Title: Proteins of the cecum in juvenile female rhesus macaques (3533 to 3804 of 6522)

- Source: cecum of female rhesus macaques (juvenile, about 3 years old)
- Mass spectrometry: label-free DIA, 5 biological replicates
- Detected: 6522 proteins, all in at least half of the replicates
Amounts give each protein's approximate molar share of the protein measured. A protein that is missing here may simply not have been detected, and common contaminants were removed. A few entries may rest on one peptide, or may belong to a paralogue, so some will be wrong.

rank,id,name,abundance (ppm),seen_in
3533,EEFSEC,Selenocysteine-specific elongation factor,8.7,5/5
3534,C16H17orf49,BPTF-associated chromatin complex component 1,8.7,5/5
3535,TSPAN15,Tetraspanin,8.7,5/5
3536,A0A1D5R6M4,,8.7,5/5
3537,LACTB2,Endoribonuclease LACTB2,8.7,5/5
3538,ARMCX3,Armadillo repeat-containing X-linked protein 3,8.7,5/5
3539,A0A1D5QV99,,8.7,5/5
3540,ACE,Angiotensin-converting enzyme,8.7,5/5
3541,NFKB1,Nuclear factor NF-kappa-B p105 subunit,8.7,5/5
3542,A0A1D5QZH1,,8.7,4/5
3543,A0A1D5QN10,,8.7,5/5
3544,NAGLU,Alpha-N-acetylglucosaminidase,8.7,4/5
3545,MAP2K6,mitogen-activated protein kinase kinase,8.7,5/5
3546,SPAG9,C-Jun-amino-terminal kinase-interacting protein 4,8.6,5/5
3547,UQCC3,Ubiquinol-cytochrome-c reductase complex assembly factor 3,8.6,4/5
3548,EGK_05023,EARP and GARP complex-interacting protein 1,8.6,5/5
3549,SCRN3,Secernin 3,8.6,4/5
3550,ATP6V1C1,V-type proton ATPase subunit C,8.6,5/5
3551,EMG1,18S rRNA (pseudouridine(1248)-N1)-methyltransferase,8.6,5/5
3552,PTP4A1,protein-tyrosine-phosphatase,8.6,5/5
3553,SPG11,"SPG11 vesicle trafficking associated, spatacsin",8.6,5/5
3554,THBS3,Thrombospondin 3,8.6,5/5
3555,MRPS24,Upregulator of cell proliferation,8.6,4/5
3556,MVK,Mevalonate kinase,8.6,5/5
3557,CD82,Tetraspanin,8.6,5/5
3558,DAP,Death-associated protein 1,8.6,5/5
3559,A0A1D5RGV1,,8.6,5/5
3560,DKC1,H/ACA ribonucleoprotein complex subunit DKC1,8.6,5/5
3561,INA,Vimentin,8.6,5/5
3562,PTK2,Focal adhesion kinase 1,8.6,5/5
3563,IGFBP4,Insulin-like growth factor-binding protein 4,8.6,5/5
3564,SGTA,Small glutamine-rich tetratricopeptide repeat-containing protein alpha,8.5,5/5
3565,EI24,EI24 autophagy associated transmembrane protein,8.5,5/5
3566,HYPK,Huntingtin interacting protein K,8.5,4/5
3567,IWS1,Protein IWS1 homolog,8.5,4/5
3568,F6UQX2,,8.5,5/5
3569,TRAPPC5,Trafficking protein particle complex subunit 5,8.5,5/5
3570,EGK_12043,RING-box protein 2,8.5,5/5
3571,F6SMC2,,8.5,5/5
3572,UBE2L6,E2 ubiquitin-conjugating enzyme,8.5,5/5
3573,A0A1D5QV17,,8.5,5/5
3574,NAT10,RNA cytidine acetyltransferase,8.5,5/5
3575,CASC4,Protein GOLM2,8.5,5/5
3576,A0A1D5QE57,,8.5,5/5
3577,CELF2,CUGBP Elav-like family member 2,8.5,5/5
3578,MAP7D1,MAP7 domain-containing protein 1,8.5,5/5
3579,RASSF1,Ras association domain-containing protein 1,8.5,5/5
3580,RAE1,Rae1 protein homolog,8.5,5/5
3581,AP1G2,AP-1 complex subunit gamma,8.5,5/5
3582,RNF40,E3 ubiquitin protein ligase,8.5,5/5
3583,EGK_02838,Ig-like domain-containing protein,8.5,5/5
3584,ALDH1A3,Aldehyde dehydrogenase 1 family member A3,8.5,5/5
3585,EXOG,"Nuclease EXOG, mitochondrial",8.5,5/5
3586,NFIX,Nuclear factor 1,8.5,5/5
3587,RBP2,Retinol binding protein 2,8.5,3/5
3588,UBXN6,UBX domain-containing protein 6,8.5,5/5
3589,EIF4EBP3,Eukaryotic translation initiation factor 4E binding protein 3,8.5,5/5
3590,MRPS25,Small ribosomal subunit protein mS25,8.5,5/5
3591,SLC66A3,Solute carrier family 66 member 3,8.5,5/5
3592,A0A1D5Q2D7,,8.5,5/5
3593,F7CDY6,,8.4,5/5
3594,EGK_15403,Golgi-associated PDZ and coiled-coil motif-containing protein,8.4,5/5
3595,SMARCE1,SWI/SNF-related matrix-associated actin-dependent regulator of chromatin subfamily E member 1,8.4,5/5
3596,PRKAB1,5'-AMP-activated protein kinase subunit beta-1,8.4,5/5
3597,TBK1,Serine/threonine-protein kinase TBK1,8.4,5/5
3598,STRN4,Striatin-4,8.4,5/5
3599,GUK1,Guanylate kinase,8.4,5/5
3600,MTMR6,Myotubularin related protein 6,8.4,5/5
3601,MAPKAPK2,non-specific serine/threonine protein kinase,8.4,5/5
3602,MRPL10,Large ribosomal subunit protein uL10m,8.4,5/5
3603,CEND1,Cell cycle exit and neuronal differentiation protein 1,8.4,5/5
3604,FRG1,Protein FRG1,8.4,4/5
3605,EGK_06896,Interleukin-18,8.4,4/5
3606,A0A1D5QUX5,,8.4,5/5
3607,A0A1D5RF19,,8.4,5/5
3608,MYO1F,Myosin IF,8.4,5/5
3609,MPO,Myeloperoxidase,8.4,5/5
3610,A0A1D5Q1Z4,,8.4,4/5
3611,ACP6,Lysophosphatidic acid phosphatase type 6,8.4,5/5
3612,F1D888,Anti-quaternary epitope monoclonal antibody light chain,8.4,4/5
3613,USP8,Ubiquitin carboxyl-terminal hydrolase 8,8.4,5/5
3614,A0A1D5RE25,,8.4,5/5
3615,A0A1D5QGP4,,8.4,4/5
3616,A0A1D5QTC8,,8.4,5/5
3617,EGK_07324,Lipocalin/cytosolic fatty-acid binding domain-containing protein,8.4,4/5
3618,UBQLN4,Ubiquilin-4,8.4,5/5
3619,DDX18,ATP-dependent RNA helicase,8.3,5/5
3620,A0A1D5RAZ4,,8.3,5/5
3621,A0A1D5R5H5,,8.3,4/5
3622,EGK_04303,CAP-Gly domain-containing protein,8.3,5/5
3623,MTHFD2,Tetrahydrofolate dehydrogenase/cyclohydrolase NAD(P)-binding domain-containing protein,8.3,5/5
3624,AVL9,AVL9 cell migration associated,8.3,5/5
3625,F7END8,,8.3,4/5
3626,OSGEP,N(6)-L-threonylcarbamoyladenine synthase,8.3,5/5
3627,MMS19,MMS19 nucleotide excision repair protein,8.3,5/5
3628,LIPT2,"Octanoyl-[acyl-carrier-protein]:protein N-octanoyltransferase LIPT2, mitochondrial",8.3,5/5
3629,A0A1D5RIC7,,8.3,4/5
3630,EGK_05526,Saposin B-type domain-containing protein,8.3,5/5
3631,EGK_21572,Di-N-acetylchitobiase,8.3,5/5
3632,SPTLC1,Serine palmitoyltransferase 1,8.3,5/5
3633,SPAG5,Sperm associated antigen 5,8.3,4/5
3634,A0A1D5QAL8,Probable ATP-dependent RNA helicase DDX56,8.3,5/5
3635,CAMK1D,calcium/calmodulin-dependent protein kinase,8.3,5/5
3636,UTRN,Utrophin,8.3,5/5
3637,CCDC90B,"Coiled-coil domain-containing protein 90B, mitochondrial",8.3,5/5
3638,EXOSC2,Exosome complex component RRP4,8.3,5/5
3639,ALG3,"Dol-P-Man:Man(5)GlcNAc(2)-PP-Dol alpha-1,3-mannosyltransferase",8.3,4/5
3640,TTC1,Tetratricopeptide repeat protein 1,8.3,5/5
3641,F7GXK2,,8.3,5/5
3642,A0A1D5Q4Q2,,8.3,5/5
3643,A0A1D5QRD4,,8.3,5/5
3644,FYCO1,FYVE and coiled-coil domain-containing protein 1,8.3,5/5
3645,FXR2,FMR1 autosomal homolog 2,8.3,4/5
3646,MRPS22,Mitochondrial ribosomal protein S22,8.3,5/5
3647,F6RD69,,8.3,5/5
3648,THTPA,Thiamine-triphosphatase,8.3,5/5
3649,GLUL,Glutamine synthetase,8.3,5/5
3650,OGA,Protein O-GlcNAcase,8.2,5/5
3651,XRCC1,X-ray repair cross complementing 1,8.2,5/5
3652,EXOSC5,Exosome complex component RRP46,8.2,5/5
3653,A0A1D5QU76,Enolase-phosphatase 1,8.2,5/5
3654,BPGM,Phosphoglycerate mutase,8.2,5/5
3655,F6Z628,,8.2,4/5
3656,A0A1D5Q547,,8.2,5/5
3657,TMLHE,"Trimethyllysine dioxygenase, mitochondrial",8.2,5/5
3658,NISCH,Nischarin,8.2,5/5
3659,OSBPL11,Oxysterol-binding protein,8.2,5/5
3660,F7HG72,,8.2,5/5
3661,A0A1D5QWW6,,8.2,5/5
3662,COG2,Conserved oligomeric Golgi complex subunit 2,8.2,5/5
3663,BCL2L13,Bcl-2-like protein 13,8.2,5/5
3664,DCAF7,DDB1- and CUL4-associated factor 7,8.2,5/5
3665,THEM6,Protein THEM6,8.2,5/5
3666,MIA3,Transport and Golgi organization protein 1 homolog,8.2,5/5
3667,MAPK14,Mitogen-activated protein kinase 14,8.2,5/5
3668,A0A1D5QCN5,,8.2,3/5
3669,F7G3M3,,8.2,5/5
3670,IFI16,Interferon gamma inducible protein 16,8.2,5/5
3671,COG6,Conserved oligomeric Golgi complex subunit 6,8.2,5/5
3672,GALNT3,Polypeptide N-acetylgalactosaminyltransferase,8.2,5/5
3673,NT5DC3,5'-nucleotidase domain containing 3,8.2,5/5
3674,VPS35L,VPS35 endosomal protein-sorting factor-like,8.2,5/5
3675,XPOT,Exportin-T,8.2,5/5
3676,DOCK2,Dedicator of cytokinesis 2,8.2,5/5
3677,DENND2B,DENN domain containing 2B,8.2,5/5
3678,F6Y5F5,,8.2,5/5
3679,F12,Coagulation factor XII,8.1,5/5
3680,EP400,E1A-binding protein p400,8.1,3/5
3681,DENND10,DENN domain containing 10,8.1,5/5
3682,NUP188,Nucleoporin NUP188,8.1,5/5
3683,POLR2C,DNA-directed RNA polymerase II subunit RPB3,8.1,5/5
3684,AQR,RNA helicase aquarius,8.1,5/5
3685,GNAI1,Guanine nucleotide-binding protein G(i) subunit alpha-1,8.1,5/5
3686,ABO,"ABO, alpha 1-3-N-acetylgalactosaminyltransferase and alpha 1-3-galactosyltransferase",8.1,4/5
3687,ANKS1A,Ankyrin repeat and SAM domain-containing protein 1A,8.1,5/5
3688,UCHL3,Ubiquitin carboxyl-terminal hydrolase,8.1,5/5
3689,PFKFB2,"6-phosphofructo-2-kinase/fructose-2,6-bisphosphatase 2",8.1,5/5
3690,EGK_19372,Cleavage and polyadenylation specificity factor subunit 1,8.1,5/5
3691,A0A1D5QNU1,,8.1,4/5
3692,BLOC1S3,Biogenesis of lysosome-related organelles complex 1 subunit 3,8.1,4/5
3693,A0A1D5QNQ0,,8.1,5/5
3694,SUSD2,Sushi domain containing 2,8.1,5/5
3695,ARMC9,LisH domain-containing protein ARMC9,8.1,4/5
3696,NCOA5,Nuclear receptor coactivator 5,8.1,4/5
3697,VWA8,von Willebrand factor A domain-containing protein 8,8.1,5/5
3698,OS9,Endoplasmic reticulum lectin,8.1,5/5
3699,EGK_19207,NudC domain-containing protein 1,8.1,5/5
3700,MAP2,Microtubule-associated protein,8.1,3/5
3701,EGK_18699,Mitochondrial peptide methionine sulfoxide reductase,8,5/5
3702,NCAPG,Non-SMC condensin I complex subunit G,8,5/5
3703,VTI1B,Vesicle transport through interaction with t-SNAREs 1B,8,5/5
3704,F6QES9,,8,5/5
3705,NDUFV3,"NADH dehydrogenase [ubiquinone] flavoprotein 3, mitochondrial isoform a",8,5/5
3706,F6SZ50,,8,5/5
3707,A0A1D5Q2H6,,8,4/5
3708,APP,Amyloid-beta A4 protein,8,5/5
3709,A0A1D5QFG2,,8,5/5
3710,SMARCA5,"SWI/SNF related, matrix associated, actin dependent regulator of chromatin, subfamily a, member 5",8,5/5
3711,COMMD10,COMM domain containing 10,8,5/5
3712,CUL1,Cullin-1,8,5/5
3713,NBN,Nibrin,8,5/5
3714,RRS1,Ribosome biogenesis regulatory protein,8,3/5
3715,R3HCC1,R3H domain and coiled-coil containing 1,8,5/5
3716,EGK_10058,G-protein coupled receptors family 1 profile domain-containing protein,8,5/5
3717,NT5C3A,5'-nucleotidase,8,5/5
3718,MAP2K4,Dual specificity mitogen-activated protein kinase kinase 4,8,5/5
3719,LOC693357,Collagen alpha-4(VI) chain-like,8,5/5
3720,IGFBP5,Insulin-like growth factor-binding protein 5,8,5/5
3721,ERI3,ERI1 exoribonuclease 3,7.9,5/5
3722,EGK_13196,RRP1-like protein B,7.9,3/5
3723,VAMP7,Vesicle-associated membrane protein 7,7.9,5/5
3724,NUDT16L1,Tudor-interacting repair regulator protein,7.9,4/5
3725,LRRK1,Leucine-rich repeat serine/threonine-protein kinase 1,7.9,4/5
3726,MAIP1,Matrix AAA peptidase interacting protein 1,7.9,5/5
3727,DOCK10,Dedicator of cytokinesis 10,7.9,5/5
3728,INTS13,Cell cycle regulator Mat89Bb homolog,7.9,5/5
3729,UMAD1,UBAP1-MVB12-associated (UMA) domain containing 1,7.9,4/5
3730,GIMAP5,"GTPase, IMAP family member 5",7.9,5/5
3731,F6VJV3,,7.9,5/5
3732,F7GTZ5,,7.9,5/5
3733,CDK12,Cyclin-dependent kinase 12,7.9,5/5
3734,DOCK11,Dedicator of cytokinesis 11,7.9,5/5
3735,CHCHD6,Coiled-coil-helix-coiled-coil-helix domain containing 6,7.9,4/5
3736,LMO7,LIM domain 7,7.9,5/5
3737,F7BM73,,7.9,5/5
3738,HTATSF1,17S U2 SnRNP complex component HTATSF1,7.9,5/5
3739,UBA7,Ubiquitin-like modifier-activating enzyme 7,7.9,5/5
3740,A0A1D5Q311,,7.9,5/5
3741,A0A1D5R044,,7.9,5/5
3742,IGFBP6,Insulin-like growth factor-binding protein 6,7.8,5/5
3743,COMMD9,COMM domain containing 9,7.8,5/5
3744,VPS52,Vacuolar protein sorting-associated protein 52 homolog,7.8,5/5
3745,DCTD,Deoxycytidylate deaminase,7.8,3/5
3746,PKN1,Serine/threonine-protein kinase N1,7.8,5/5
3747,SIN3A,Paired amphipathic helix protein Sin3a,7.8,5/5
3748,WARS2,"Tryptophan--tRNA ligase, mitochondrial",7.8,5/5
3749,A0A1D5R859,,7.8,5/5
3750,MMP14,Matrix metalloproteinase-14,7.8,5/5
3751,ELMO1,Engulfment and cell motility 1,7.8,5/5
3752,MYO1G,Myosin-Ig,7.8,5/5
3753,UQCC1,Ubiquinol-cytochrome c reductase complex assembly factor 1,7.8,5/5
3754,AFAP1,Actin filament-associated protein 1,7.8,5/5
3755,FOXRED1,FAD-dependent oxidoreductase domain-containing protein 1,7.8,5/5
3756,ARMC8,Armadillo repeat-containing protein 8,7.8,5/5
3757,EGK_06282,Nucleoporin Nup160,7.8,5/5
3758,SBF1,SET binding factor 1,7.8,5/5
3759,CDKN2C,Cyclin-dependent kinase 4 inhibitor C,7.8,5/5
3760,F7GYD1,,7.8,5/5
3761,IKBIP,Inhibitor of nuclear factor kappa-B kinase-interacting protein isoform 2,7.8,4/5
3762,RNASEH2A,Ribonuclease,7.8,4/5
3763,THUMPD1,THUMP domain-containing protein 1,7.8,5/5
3764,GNL2,Nucleolar GTP-binding protein 2,7.8,4/5
3765,TMTC3,Protein O-mannosyl-transferase TMTC3,7.8,5/5
3766,A0A1D5QMW6,,7.8,4/5
3767,EGK_08216,Zinc phosphodiesterase ELAC protein 2,7.7,5/5
3768,F7GXP6,,7.7,5/5
3769,SMAP1,Succinate dehydrogenase complex assembly factor 4,7.7,5/5
3770,GALNT12,Polypeptide N-acetylgalactosaminyltransferase,7.7,5/5
3771,EGK_17177,pancreatic elastase II,7.7,3/5
3772,PPIC,Peptidyl-prolyl cis-trans isomerase,7.7,5/5
3773,DIAPH1,Protein diaphanous homolog 1,7.7,5/5
3774,NHERF1,Na(+)/H(+) exchange regulatory cofactor NHE-RF1,7.7,4/5
3775,EGK_04169,Glycolipid transfer protein,7.7,3/5
3776,ALG11,"GDP-Man:Man(3)GlcNAc(2)-PP-Dol alpha-1,2-mannosyltransferase",7.7,5/5
3777,EGK_12465,Periplakin,7.7,5/5
3778,AASS,"Alpha-aminoadipic semialdehyde synthase, mitochondrial",7.7,5/5
3779,MYEF2,Myelin expression factor 2,7.7,5/5
3780,KCTD14,Potassium channel tetramerization domain containing 14,7.7,4/5
3781,FRZB,Secreted frizzled-related protein 3,7.7,4/5
3782,F6YEV3,,7.7,5/5
3783,UEVLD,UEV and lactate/malate dehyrogenase domains,7.7,5/5
3784,A0A1D5QYN4,,7.7,5/5
3785,EGK_20902,Cohesin subunit SA,7.7,5/5
3786,WASH1,WAS protein family homolog 1,7.7,5/5
3787,TNFAIP2,Tumor necrosis factor alpha-induced protein 2,7.7,5/5
3788,YY1,YY1 transcription factor,7.7,5/5
3789,ZNF22,Zinc finger protein 22,7.7,5/5
3790,KALRN,Kalirin,7.6,5/5
3791,AASDHPPT,L-aminoadipate-semialdehyde dehydrogenase-phosphopantetheinyl transferase,7.6,5/5
3792,EEF1AKMT1,EEF1A lysine methyltransferase 1,7.6,5/5
3793,A0A1D5QV93,,7.6,5/5
3794,A0A1D5RFP2,,7.6,5/5
3795,HACD4,Very-long-chain (3R)-3-hydroxyacyl-CoA dehydratase,7.6,4/5
3796,HIKESHI,Protein Hikeshi,7.6,5/5
3797,EOGT,EGF domain-specific O-linked N-acetylglucosamine transferase,7.6,5/5
3798,EGK_05604,Large ribosomal subunit protein uL30m,7.6,5/5
3799,XPO4,Exportin-4,7.6,5/5
3800,DNAJC10,DnaJ homolog subfamily C member 10,7.6,5/5
3801,F6RF11,,7.6,5/5
3802,NOP9,NOP9 nucleolar protein,7.6,4/5
3803,SLC12A7,Solute carrier family 12 member 7,7.6,5/5
3804,F6R8C7,,7.6,5/5